## COX6A, Cytochrome c oxidase subunit 6a, mitochondrial in Arabidopsis thaliana

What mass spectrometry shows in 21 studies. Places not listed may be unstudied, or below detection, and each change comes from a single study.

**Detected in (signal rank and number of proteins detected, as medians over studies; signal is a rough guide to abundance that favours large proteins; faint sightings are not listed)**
• mature pollen — no. 750 of 3700 (1 study)
• cell suspension culture — no. 1500 of 4800 (1 study)
• root — no. 1900 of 7600 (3 studies, 1700 to 4100)
• cultured cells — no. 1600 of 3500 (1 study)
• leaf — no. 1600 of 2900 (4 studies, 690 to 2400)
• whole plant — no. 2700 of 4800 (4 studies, 2200 to 4000)
• seed — no. 3700 of 7800 (1 study)
• shoot — no. 3200 of 5200 (2 studies, 3000 to 3400)

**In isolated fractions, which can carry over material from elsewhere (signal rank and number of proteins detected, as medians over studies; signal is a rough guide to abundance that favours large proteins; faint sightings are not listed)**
• root, plasma membrane — no. 320 of 4800 (1 study)
• pollen, mitochondria — no. 180 of 880 (1 study)
• seed, polysomes — no. 1700 of 6400 (1 study)

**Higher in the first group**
• 150 mM NaCl for 2 days vs untreated, in Col-0 — seedlings of Arabidopsis thaliana Col-0 — 2.5× (n=3)
• carbon starvation vs control with carbon, in atg5 knockout — Arabidopsis thaliana plants — 1.5× (n=4)

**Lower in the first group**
• phosphate vs phosphate-starved — Arabidopsis thaliana suspension cell cultures — 1.5× (n=4)
• lon1-1 mutant vs wild type Col-0 — 8-day-old dark-grown seedlings of Arabidopsis thaliana — 1.6× (n=3)
• nitrogen starvation vs control with nitrogen, in atg8 nine-gene mutant — Arabidopsis thaliana plants — 1.6× (n=4)

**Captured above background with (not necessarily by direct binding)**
• MTF BirA mitochondrial pull-down vs wild-type control pull-down — streptavidin pull-downs of mitochondria from Arabidopsis thaliana root cell cultures — 3× (n=3)
• mRACE pull-down of MTF-labelled mitochondria vs wild-type negative control, root cultures — mRACE affinity purifications from Arabidopsis thaliana root cultures — 3× (n=3)
• mRACE pull-down of MTF-labelled mitochondria vs wild-type negative control, seedlings — mRACE affinity purifications from seedlings of Arabidopsis thaliana — 2.5× (n=4)